# Homo sapiens MRPL19 Large ribosomal subunit protein bL19m (entries 1 to 245 of 735)

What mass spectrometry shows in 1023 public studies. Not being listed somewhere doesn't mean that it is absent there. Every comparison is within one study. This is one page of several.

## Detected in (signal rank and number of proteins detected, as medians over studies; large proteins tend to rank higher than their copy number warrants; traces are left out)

OV231 cells: #300 of 7200 (1 study)
PEO1 cells: #340 of 6300 (1 study)
NCI-H660 cells: #720 of 9500 (1 study)
OV81.2 cells: #670 of 7200 (1 study)
GSC456 glioblastoma stem cells: #680 of 7000 (1 study)
OVCAR-3 cells: #780 of 8700 (2 studies, 400 to 1200)
VL-17A cells: #690 of 6100 (1 study)
H441 cells: #900 of 7600 (3 studies, 860 to 1100)
Mast97 cells: #1000 of 8700 (1 study)
293T cells (Homo sapiens with Severe acute respiratory syndrome coronavirus 2): #970 of 7600 (1 study)
MAST109 cells: #1100 of 8700 (1 study)
BE(2)-C cells: #1000 of 7400 (1 study)
A2780 cells: #990 of 7300 (3 studies, 940 to 1100)
rectal cancer: #760 of 4000 (1 study)
LS180 cells: #1300 of 11000 (1 study)
IMR-90 cells: #1100 of 7500 (1 study)
KCNR cells: #1200 of 8700 (1 study)
ES-2 cells: #860 of 4800 (1 study)
RH36 cells: #810 of 4300 (1 study)
SW1463 cells: #1200 of 8600 (1 study)
Calu-3 cells: #1100 of 7400 (2 studies, 810 to 1400)
OVSAHO cells: #940 of 5000 (1 study)
PSN1 cells: #1300 of 8900 (1 study)
Merkel cell carcinoma xenograft tumor (Homo sapiens with Mus musculus): #1400 of 11000 (1 study)
prostate tumor orthograft (Homo sapiens with Mus musculus): #740 of 3000 (1 study)
colon cancer cells: #1100 of 6100 (1 study)
IGROV1 cells: #1000 of 5200 (1 study)
colon goblet cells: #1200 of 6800 (1 study)
N/TERT-1 keratinocytes: #1200 of 6900 (1 study)
NCI-H929 cells: #1400 of 8500 (1 study)
NCI-H23 cells: #1100 of 5400 (2 studies, 640 to 1500)
NIH:OVCAR-3 cells: #1000 of 4900 (1 study)
KYSE-270 cells: #1300 of 8300 (1 study)
KURAMOCHI cells: #1100 of 5100 (1 study)
RD cells: #1300 of 7700 (2 studies, 1200 to 1500)
patient-derived tumoroids: #1200 of 6600 (1 study)
LNCaP cells: #1100 of 5000 (8 studies, middle half 900 to 1400)
EBC-1 cells: #1300 of 7100 (1 study)
Calu-3 cells (Homo sapiens with Severe acute respiratory syndrome coronavirus 2): #1300 of 7400 (4 studies, 1100 to 2200)
lymphoma cell lines: #1500 of 9100 (1 study)
colorectal cancer organoids: #1200 of 6300 (2 studies, 840 to 1600)
HBLAK cells: #770 of 2400 (1 study)
lung adenocarcinoma cells: #1300 of 7100 (2 studies, 1000 to 1600)
NCI-H292 cells: #710 of 2000 (1 study)
JHOC-5 cells: #1300 of 6900 (2 studies, 920 to 1700)
HEK293 Flp-In cells: #1500 of 8400 (1 study)
giant cell tumor of bone cells: #1300 of 7000 (1 study)
intestine: #810 of 2600 (1 study)
22Rv1 cells: #1100 of 5100 (8 studies, middle half 990 to 1700)
osteosarcoma cells: #1400 of 7100 (1 study)
vertebra bone marrow: #1200 of 5400 (1 study)
SU.86.86 cells: #1500 of 7900 (1 study)
prostate cancer cells: #1100 of 4500 (4 studies, 360 to 1500)
iPSC-derived cardiomyocytes: #1300 of 6000 (7 studies, 1100 to 2200)
HL-60 cells: #1300 of 5500 (4 studies, 1100 to 2700)
cholangiocytes: #1500 of 7500 (1 study)
gingival epithelial cells: #580 of 1100 (1 study)
kidney tubules: #1200 of 5000 (1 study)
limbal epithelial stem cells: #1100 of 4100 (1 study)
HepG2 cells: #1300 of 5800 (21 studies, middle half 1100 to 1500)
JJN-3 cells: #1600 of 8400 (1 study)
proximal tubular epithelial cells: #1400 of 6400 (1 study)
HSC-6 cells: #1000 of 3200 (1 study)
HMy2.C1R cells: #1600 of 7700 (1 study)
skeletal muscle fibers: #880 of 2400 (3 studies, 700 to 2100)
H1299 cells: #1500 of 7300 (3 studies, 980 to 2200)
colorectal adenoma: #1300 of 5200 (2 studies, 1100 to 1400)
SK-N-BE(2) cells: #1500 of 6600 (2 studies, 1200 to 1700)
LUHMES cells: #1200 of 4700 (2 studies, 1200 to 1300)
AMO-1 cells: #1300 of 5300 (1 study)
KM12 cells: #1300 of 5500 (2 studies, 920 to 1800)
neural stem cells: #1700 of 8400 (2 studies, 1500 to 1800)
pericytes: #1500 of 6500 (1 study)
CaOV3 cells: #1300 of 5000 (1 study)
cultured cancer cells: #1700 of 8300 (1 study)
RD cells (Homo sapiens with Enterovirus A71): #950 of 2600 (1 study)
H4 cells: #1300 of 5100 (1 study)
iPSC-derived cardiac cells: #1500 of 6800 (1 study)
MEG-01 cells: #1600 of 7300 (2 studies, 1300 to 1900)
T-REx-293 cells: #1600 of 7100 (2 studies, 980 to 2200)
QBI-293 cells: #1600 of 7000 (1 study)
MCF7 and T47D cells: #1600 of 7400 (1 study)
MV4-11 cells: #1500 of 6300 (6 studies, 1200 to 2200)
U-87 MG cells: #1600 of 7400 (3 studies, 1400 to 1900)
induced hepatocytes: #1500 of 5900 (1 study)
medulloblastoma tumor: #1700 of 8300 (1 study)
A431 cells: #1700 of 7900 (3 studies, 1200 to 1900)
MCF10A cells: #1500 of 6300 (7 studies, 960 to 2000)
iPSC-derived endothelial cells: #1600 of 6700 (1 study)
1321N1 cells: #2000 of 11000 (1 study)
TEX cells: #1600 of 6800 (1 study)
EGI-1 cells: #1500 of 5800 (1 study)
BLM cells: #1700 of 7700 (1 study)
LS1034 cells: #1700 of 7900 (1 study)
A549 cells (Homo sapiens with Influenza B virus): #1400 of 5300 (1 study)
HT-29 cells: #1700 of 7100 (6 studies, 770 to 3500)
A549 cells (Homo sapiens with Influenza A virus): #1700 of 7100 (4 studies, 1400 to 3300)
embryonic stem cells: #1700 of 7100 (6 studies, 1100 to 3000)
EA.hy926 cells: #1800 of 7900 (2 studies, 1500 to 2000)
THP-1 macrophages (Homo sapiens with Vaccinia virus): #1700 of 7200 (1 study)
SK-MEL-2 cells: #1600 of 6600 (1 study)
induced pluripotent stem cells: #1700 of 7300 (17 studies, middle half 1400 to 2300)
NCI-H1975 cells: #1800 of 7900 (1 study)
CD4+ CAR-T cells: #1500 of 5100 (1 study)
RPMI-8226 cells: #1400 of 4900 (3 studies, 960 to 2400)
293T cells: #1500 of 5400 (2 studies, 940 to 2100)
MM.1S cells: #1500 of 5600 (8 studies, middle half 1200 to 1800)
choroid plexus organoids: #1600 of 6300 (1 study)
OVCAR-8 cells: #1600 of 6300 (2 studies, 1500 to 1800)
pleura: #1500 of 5500 (1 study)
CD4+ T cells: #1800 of 7700 (2 studies, 1300 to 2300)
pancreatic cancer cells: #1600 of 6300 (3 studies, 730 to 2300)
A549 cells (Homo sapiens with Human adenovirus C serotype 5): #1500 of 5600 (1 study)
AGS cells: #1500 of 5300 (3 studies, 1500 to 1700)
SK-MEL-147 cells: #1800 of 8000 (1 study)
LS174T cells: #1600 of 6000 (1 study)
CD8+ CAR-T cells: #1700 of 6400 (1 study)
valve interstitial cells: #1800 of 7600 (1 study)
MOLM-13 cells: #1600 of 5800 (3 studies, 1500 to 2600)
Huh7 cells (Homo sapiens with Severe acute respiratory syndrome coronavirus 2): #1600 of 5900 (2 studies, 870 to 2300)
A549-hACE2 cells: #1700 of 6700 (1 study)
iPSC-derived neurons: #1700 of 6800 (6 studies, 1300 to 2900)
Panc-1 cells: #1700 of 6600 (5 studies, 1100 to 2100)
interventricular septum: #1600 of 5400 (1 study)
CuFi-5 cells: #1300 of 3700 (1 study)
SH-SY5Y cells: #1900 of 7500 (13 studies, middle half 1500 to 2400)
gastric cancer cell lines: #1900 of 7500 (1 study)
A549-hACE2 cells (Homo sapiens with Severe acute respiratory syndrome coronavirus 2): #1800 of 6700 (1 study)
OMM2.3 cells: #1200 of 3300 (1 study)
cardiac microtissue: #1200 of 3300 (1 study)
OCI-Ly1 cells: #1900 of 7900 (1 study)
BT-474 cells: #1700 of 5800 (4 studies, 1300 to 1900)
A549 cells: #1700 of 6500 (24 studies, middle half 1400 to 2000)
HEK293A cells: #1400 of 4400 (1 study)
MIA PaCa-2 cells: #1700 of 6100 (9 studies, middle half 1500 to 2000)
iPSC-derived astrocytes: #1800 of 6800 (4 studies, 870 to 2100)
HSMM-C3 cells: #1400 of 4100 (1 study)
TT cells: #2000 of 8100 (1 study)
pericytes (Homo sapiens with Severe acute respiratory syndrome coronavirus 2): #1800 of 6500 (1 study)
BT12 cells: #1100 of 2400 (1 study)
glioma stem cells: #2000 of 8500 (2 studies, 670 to 3400)
Flp-In 293 cells: #1900 of 7700 (1 study)
HEK293 cells: #1700 of 6000 (45 studies, middle half 1400 to 2200)
pericytes (Homo sapiens with Human immunodeficiency virus 1 with Severe acute respiratory syndrome coronavirus 2): #1800 of 6500 (1 study)
SK-BR-3 cells: #1500 of 4400 (2 studies, 1400 to 1600)
CHP-212 cells: #980 of 1900 (1 study)
Ramos cells: #1500 of 4500 (5 studies, 1100 to 3300)
SK-MEL-28 cells: #1900 of 7000 (2 studies, 1800 to 2000)
pancreatic neuroendocrine neoplasm: #1900 of 7000 (1 study)
HCT116 cells: #1700 of 5700 (28 studies, middle half 1300 to 2000)
HCT-15 cells: #1700 of 5900 (2 studies, 1500 to 1900)
SW620 cells: #1800 of 6500 (5 studies, 1500 to 2500)
A375R cells: #1700 of 5600 (1 study)
organotypic epidermis: #1900 of 6700 (1 study)
mobilized peripheral blood CD34+ cells: #2100 of 8300 (1 study)
VCaP cells: #1800 of 6300 (2 studies, 1700 to 1900)
transplanted colon organoids: #1600 of 4700 (1 study)
cancer-associated fibroblasts: #1900 of 6700 (2 studies, 1500 to 2300)
aortic endothelial cells: #2100 of 8600 (1 study)
BT-549 cells: #1900 of 7000 (3 studies, 1800 to 2700)
A549-ACE2 cells: #1700 of 5700 (3 studies, 1300 to 1900)
skin organoid epidermis: #1900 of 7100 (1 study)
Huh7 cells (Homo sapiens with SARS coronavirus): #1900 of 6500 (1 study)
A673 cells: #1800 of 5900 (2 studies, 1600 to 2000)
pluripotent stem cells: #1800 of 5600 (1 study)
A549-ACE2 cells (Homo sapiens with Severe acute respiratory syndrome coronavirus 2): #1800 of 5700 (3 studies, 1400 to 1800)
AML cells: #1800 of 6000 (3 studies, 1500 to 2100)
BT-20 cells: #2100 of 8100 (1 study)
ChiPS4 cells: #1500 of 3900 (1 study)
PLB-985 cells: #1800 of 5900 (1 study)
A549 cells (Homo sapiens with Simian adenovirus Y25 with Severe acute respiratory syndrome coronavirus 2): #1900 of 6400 (1 study)
MCF-7 cells: #1800 of 5600 (24 studies, middle half 1500 to 2200)
colon organoids: #1700 of 5400 (2 studies, 1700 to 1800)
OE19 cells: #1300 of 3200 (1 study)
leukemic stem/progenitor cells: #2100 of 7800 (1 study)
MD55A3 cells: #2100 of 7700 (1 study)
OKF6/TERT1 cells: #1500 of 4100 (1 study)
cardiac endothelial cells: #2200 of 8400 (1 study)
trophectoderm-like cells: #2200 of 8600 (1 study)
lung endothelial cells: #2200 of 8500 (1 study)
NB1 cells: #2200 of 8300 (2 studies, 1600 to 2800)
liver metastasis: #2000 of 7000 (1 study)
pancreas: #1800 of 5400 (4 studies, 860 to 3300)
occipital artery: #1500 of 4200 (1 study)
HepAD38 cells: #1600 of 4400 (1 study)
KM12C cells: #2000 of 6800 (1 study)
MDA-MB-468 cells: #1800 of 5600 (5 studies, 1400 to 2800)
Huh7 cells (Homo sapiens with MERS coronavirus): #2000 of 6900 (1 study)
SW480 cells: #2000 of 6900 (7 studies, 900 to 2700)
iPSC-derived cardiomyocyte differentiation culture: #1600 of 4400 (1 study)
OECM-1 cells: #2000 of 6700 (1 study)
oral squamous cell carcinoma: #1600 of 4600 (1 study)
DAOY cells: #1900 of 5900 (2 studies, 1600 to 2100)
K562 cells: #1900 of 6200 (19 studies, middle half 1400 to 2200)
hematopoietic stem cells: #1400 of 3500 (1 study)
Huh1 cells: #1900 of 5900 (2 studies, 1700 to 2000)
brain endothelial cells: #2200 of 8500 (1 study)
SaOS-2 cells: #2000 of 7000 (1 study)
SIG-M5 cells: #1900 of 5800 (1 study)
induced neurons: #1900 of 5900 (5 studies, 1700 to 3400)
CHLA-266 cells: #1300 of 2700 (1 study)
WaGa cells (Homo sapiens with Merkel cell polyomavirus): #1600 of 4200 (1 study)
kidney endothelial cells: #2300 of 8500 (1 study)
1411H cells: #1100 of 2100 (1 study)
cancer cell lines: #2100 of 6900 (2 studies, 1600 to 2500)
HFF-1 cells: #1800 of 5400 (3 studies, 1800 to 2900)
liver sinusoidal endothelial cells: #2000 of 6800 (1 study)
PC-3 cells: #2000 of 6400 (9 studies, middle half 1700 to 2400)
SCC-25 cells: #1400 of 3300 (1 study)
osteoblasts: #2100 of 7100 (1 study)
HEK293T cells: #1800 of 5600 (38 studies, middle half 1400 to 2300)
endothelial colony forming cells: #2300 of 8300 (1 study)
neural progenitor cells: #2100 of 7300 (3 studies, 1800 to 2100)
Caco-2 cells: #1700 of 4500 (5 studies, 1200 to 4400)
MO3.13 cells: #1400 of 3200 (1 study)
cerebral organoids: #1900 of 6100 (5 studies, 1300 to 4300)
microglia: #2100 of 7200 (1 study)
pancreatic stroma: #1100 of 2000 (1 study)
colorectal tumor: #1800 of 5100 (4 studies, 1600 to 1900)
2-cell embryo: #2000 of 6100 (1 study)
SK-OV-3 cells: #1700 of 4800 (3 studies, 1500 to 2100)
B cells: #1800 of 4900 (2 studies, 1700 to 1800)
NCI-H2030 cells: #1900 of 5600 (2 studies, 1800 to 2000)
diffuse intrinsic pontine glioma cells: #1300 of 2600 (1 study)
CHME3 cells: #1600 of 3800 (1 study)
DU145 cells: #2000 of 6200 (2 studies, 1800 to 2200)
HMC3 cells: #2300 of 8100 (2 studies, 1600 to 3000)
Kasumi-1 cells: #1700 of 4500 (3 studies, 1600 to 3200)
ReN-derived astrocytes: #1200 of 2300 (1 study)
colon: #1700 of 4400 (5 studies, 1200 to 3100)
iPS cells: #1600 of 3800 (4 studies, 1500 to 2100)
T-ALL cells: #2200 of 7500 (1 study)
bone marrow mesenchymal stem cells: #1900 of 5500 (2 studies, 1500 to 2300)
SK-N-SH cells (Homo sapiens with Severe acute respiratory syndrome coronavirus 2): #1700 of 4600 (1 study)
HD-MB03 cells: #1700 of 4300 (2 studies, 1600 to 1700)
Ishikawa cells: #1900 of 5400 (2 studies, 1800 to 1900)
HEL cells: #1900 of 5500 (1 study)
Expi293F cells: #1500 of 3400 (1 study)
astrocytes (Homo sapiens with Human immunodeficiency virus 1 with Severe acute respiratory syndrome coronavirus 2): #1900 of 5600 (1 study)
astrocytes: #1800 of 4800 (2 studies, 1700 to 1900)
iPSC-derived microglia: #2100 of 6500 (3 studies, 1600 to 4400)
KGN cells: #1700 of 4600 (2 studies, 1600 to 1900)
fibroblasts (Homo sapiens with Human betaherpesvirus 5): #2100 of 6900 (1 study)
germinal vesicle oocytes: #2000 of 6000 (1 study)
SK-N-BE(2) cells (Homo sapiens with Human alphaherpesvirus 3): #1900 of 5600 (1 study)